MDJ1, DnaJ homolog 1, mitochondrial, Candida albicans

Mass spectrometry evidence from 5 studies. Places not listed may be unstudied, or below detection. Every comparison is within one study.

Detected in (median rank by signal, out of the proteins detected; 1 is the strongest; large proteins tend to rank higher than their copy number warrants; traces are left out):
- cultured cells	rank 1500 of 3600 (3 studies, 1100 to 1700)
- bone marrow-derived macrophages (Mus musculus with Candida albicans)	rank 3600 of 9300 (1 study)

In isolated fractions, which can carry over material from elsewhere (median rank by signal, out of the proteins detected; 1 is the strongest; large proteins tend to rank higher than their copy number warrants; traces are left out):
- cultured cells, mitochondria	rank 420 of 2000 (1 study)